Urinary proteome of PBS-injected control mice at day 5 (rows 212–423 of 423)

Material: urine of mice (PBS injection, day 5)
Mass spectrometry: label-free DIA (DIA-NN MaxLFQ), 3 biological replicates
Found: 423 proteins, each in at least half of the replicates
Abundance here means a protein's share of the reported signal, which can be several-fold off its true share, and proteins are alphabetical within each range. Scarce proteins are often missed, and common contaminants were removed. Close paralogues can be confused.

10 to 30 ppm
symbol	name
Akr1a1	Aldo-keto reductase family 1 member A1
App	Amyloid-beta precursor protein
Asah2	Neutral ceramidase
Cd27	CD27 antigen
Cdh16	Cadherin-16
Cltc	Clathrin heavy chain 1
Col15a1	Collagen alpha-1(XV) chain
Enpp2	Autotaxin
Esam	Endothelial cell-selective adhesion molecule
Galc	Galactocerebrosidase
Ggh	Gamma-glutamyl hydrolase
Glb1l	Beta-galactosidase-1-like protein
Gpc4	Glypican-4
Gsn	Gelsolin
Gstm1	Glutathione S-transferase Mu 1
H3-5/H3c1/H3c2/…	Histone H3.3C
H4c1	Histone H4
Hgfac	Hepatocyte growth factor activator serine protease
Hsp90ab1	Heat shock protein HSP 90-beta
Icam1	Intercellular adhesion molecule 1
Ifi30	Gamma-interferon-inducible lysosomal thiol reductase
Islr	Immunoglobulin superfamily containing leucine-rich repeat protein
Itm2b	Integral membrane protein 2B
Jam3	Junctional adhesion molecule C
Lgals1	Galectin-1
Lgmn	Legumain
Lpl	Lipoprotein lipase
Lrrc19	Leucine-rich repeat-containing protein 19
Man2b1	Lysosomal alpha-mannosidase
Manba	Beta-mannosidase
Ndrg1	Protein NDRG1
Nherf1	Na(+)/H(+) exchange regulatory cofactor NHE-RF1
Nhlrc3	NHL repeat-containing protein 3
Nptn	Neuroplastin
Obp1b	Odorant-binding protein 1b
P01662	Ig kappa chain V-III region ABPC 22/PC 9245
P01664	Ig kappa chain V-III region CBPC 101
P01878	Ig alpha chain C region
Pate14	Prostate and testis expressed protein 14
Pdzk1	Na(+)/H(+) exchange regulatory cofactor NHE-RF3
Pebp1	Phosphatidylethanolamine-binding protein 1
Pi16	Peptidase inhibitor 16
Pik3ip1	Phosphoinositide-3-kinase-interacting protein 1
Prdx1	Peroxiredoxin-1
Prnp	Major prion protein
Q91V76	Ester hydrolase C11orf54 homolog
Rida	2-iminobutanoate/2-iminopropanoate deaminase
Rnaset2a/Rnaset2b	Ribonuclease T2-A
Scpep1	Retinoid-inducible serine carboxypeptidase
Slc3a1	Amino acid transporter heavy chain SLC3A1
Susd2	Sushi domain-containing protein 2
Tnc	Tenascin
Tnfrsf1b	Tumor necrosis factor receptor superfamily member 1B
Tpi1	Triosephosphate isomerase
Txn	Thioredoxin
Vdac2	Non-selective voltage-gated ion channel VDAC2
Ywhae	14-3-3 protein epsilon

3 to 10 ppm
gene	protein
Abcg2	Broad substrate specificity ATP-binding cassette transporter ABCG2
Ace2	Angiotensin-converting enzyme 2
Actn2	Alpha-actinin-2
Adh1	Alcohol dehydrogenase 1
Agt	Angiotensinogen
Akr7a2	Aflatoxin B1 aldehyde reductase member 2
Angpt2	Angiopoietin-2
Apoe	Apolipoprotein E
Aqp1	Aquaporin-1
Arsb	Arylsulfatase B
Atp1a1	Sodium/potassium-transporting ATPase subunit alpha-1
Atp5f1b	ATP synthase F(1) complex catalytic subunit beta, mitochondrial
Atp6ap1	V-type proton ATPase subunit S1
Atp6v1b2	V-type proton ATPase subunit B, brain isoform
Atp6v1g1	V-type proton ATPase subunit G 1
Atp6v1h	V-type proton ATPase subunit H
Axl	Tyrosine-protein kinase receptor UFO
Azgp1	Zinc-alpha-2-glycoprotein
Bpifb9a	Vomeromodulin
Btnl10	Butyrophilin-like protein 10
C8a	Complement component C8 alpha chain
Ca6	Carbonic anhydrase 6
Calb1	Calbindin
Ccn4	CCN family member 4
Cd300ld3	CMRF35-like molecule 3
Cdhr5	Cadherin-related family member 5
Ceacam1	Cell adhesion molecule CEACAM1
Cfh	Complement factor H
Clec5a	C-type lectin domain family 5 member A
Clic1	Chloride intracellular channel protein 1
Col5a2	Collagen alpha-2(V) chain
Cp	Ceruloplasmin
Creg1	Protein CREG1
Crlf2	Cytokine receptor-like factor 2
Ctso	Cathepsin O
Cycs	Cytochrome c, somatic
Dbi	Acyl-CoA-binding protein
Ddt	D-dopachrome decarboxylase
Egfr	Epidermal growth factor receptor
Eno1	Alpha-enolase
Enoph1	Enolase-phosphatase E1
Enpep	Glutamyl aminopeptidase
Fabp4	Fatty acid-binding protein, adipocyte
Fbln1	Fibulin-1
Flnc	Filamin-C
Folr1	Folate receptor alpha
Fstl1	Follistatin-related protein 1
Fstl3	Follistatin-related protein 3
Fuca2	Plasma alpha-L-fucosidase
Gas1	Growth arrest-specific protein 1
Gc	Vitamin D-binding protein
Glg1	Golgi apparatus protein 1
Gnb4/Gnb1/Gnb2	Guanine nucleotide-binding protein subunit beta-4
Gpd1	Glycerol-3-phosphate dehydrogenase [NAD(+)], cytoplasmic
Gprc5c	G-protein coupled receptor family C group 5 member C
Gpx1	Glutathione peroxidase 1
Gsta2	Glutathione S-transferase A2
Guca2b	Guanylate cyclase activator 2B
H2ac4/H2ac6/H2ac7/…	Histone H2A type 1-B
Hamp	Hepcidin
Hp	Haptoglobin
Hpn	Serine protease hepsin
Inmt	Indolethylamine N-methyltransferase
Lcn2	Neutrophil gelatinase-associated lipocalin
Lifr	Leukemia inhibitory factor receptor
Man1a1	Mannosyl-oligosaccharide 1,2-alpha-mannosidase IA
Man2b2	Epididymis-specific alpha-mannosidase
Miox	Inositol oxygenase
Mme	Neprilysin
Muc19	Mucin-19
Mylk	Myosin light chain kinase, smooth muscle
Naga	Alpha-N-acetylgalactosaminidase
Nid1	Nidogen-1
Nid2	Nidogen-2
Pam	Peptidyl-glycine alpha-amidating monooxygenase
Pdia3	Protein disulfide-isomerase A3
Pgam1	Phosphoglycerate mutase 1
Pla1a	Phospholipase A1 member A
Plbd2	Putative phospholipase B-like 2
Ppt1	Palmitoyl-protein thioesterase 1
Procr	Endothelial protein C receptor
Pter	N-acetyltaurine hydrolase
Ptprs	Receptor-type tyrosine-protein phosphatase S
Rnase1	Ribonuclease pancreatic
S100a11	Protein S100-A11
S100a9	Protein S100-A9
Scg5	Neuroendocrine protein 7B2
Scgb2b2	Secretoglobin family 2B member 2
Scnn1a	Epithelial sodium channel subunit alpha
Sdcbp	Syntenin-1
Sectm1a	Secreted and transmembrane protein 1A
Selenbp1	Methanethiol oxidase
Sh3bgrl	Adapter Sh3bgrl
Shisa5	Protein shisa-5
Siae	Sialate O-acetylesterase
Slc25a5	ADP/ATP translocase 2
Slc34a1	Sodium-dependent phosphate transport protein 2A
Slc47a1	Multidrug and toxin extrusion protein 1
Slurp1	Secreted Ly-6/uPAR-related protein 1
Smpd1	Sphingomyelin phosphodiesterase
Sorl1	Sortilin-related receptor
Spr	Sepiapterin reductase
Tcn2	Transcobalamin-2
Tgm2	Protein-glutamine gamma-glutamyltransferase 2
Tkt	Transketolase
Uchl1	Ubiquitin carboxyl-terminal hydrolase isozyme L1
Vstm2a	V-set and transmembrane domain-containing protein 2A

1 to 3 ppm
gene	protein
Acp2	Lysosomal acid phosphatase
Adh5	Alcohol dehydrogenase class-3
Aldh1l1	Cytosolic 10-formyltetrahydrofolate dehydrogenase
Aldh8a1	2-aminomuconic semialdehyde dehydrogenase
Aldh9a1	4-trimethylaminobutyraldehyde dehydrogenase
Antxr1	Anthrax toxin receptor 1
Anxa5	Annexin A5
Apoa1	Apolipoprotein A-I
Arhgdia	Rho GDP-dissociation inhibitor 1
Asl	Argininosuccinate lyase
Atp6v0d1	V-type proton ATPase subunit d 1
C3	Complement C3
Calm4	Calmodulin-4
Cfp	Properdin
Chia	Acidic mammalian chitinase
Col4a1	Collagen alpha-1(IV) chain
Cotl1	Coactosin-like protein
Ctsl	Procathepsin L
Dstn	Destrin
Efna1	Ephrin-A1
Fbn1	Fibrillin-1
Furin	Furin
Fzd7	Frizzled-7
Gdi2	Rab GDP dissociation inhibitor beta
Gdpd3	Lysophospholipase D GDPD3
Glul	Glutamine synthetase
Igfbp3	Insulin-like growth factor-binding protein 3
Krt8	Keratin, type II cytoskeletal 8
Lap3	Cytosol aminopeptidase
Me1	NADP-dependent malic enzyme
Prdx3	Thioredoxin-dependent peroxide reductase, mitochondrial
Ptprj	Receptor-type tyrosine-protein phosphatase eta
Pttg1ip	Pituitary tumor-transforming gene 1 protein-interacting protein
Rap1a/Rap1b	Ras-related protein Rap-1A
S100a1	Protein S100-A1
Scnn1g	Epithelial sodium channel subunit gamma
Selenop	Selenoprotein P
Tgfbr1	TGF-beta receptor type-1
Uap1l1	UDP-N-acetylhexosamine pyrophosphorylase-like protein 1

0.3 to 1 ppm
gene	description
Acsm2	Acyl-coenzyme A synthetase ACSM2, mitochondrial
Actn4	Alpha-actinin-4
Csf1	Macrophage colony-stimulating factor 1
Hspa5	Endoplasmic reticulum chaperone BiP
Krt18	Keratin, type I cytoskeletal 18
Pah	Phenylalanine-4-hydroxylase
Plod2	Procollagen-lysine,2-oxoglutarate 5-dioxygenase 2
Vcp	Transitional endoplasmic reticulum ATPase

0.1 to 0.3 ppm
gene	name
Dmp1	Dentin matrix acidic phosphoprotein 1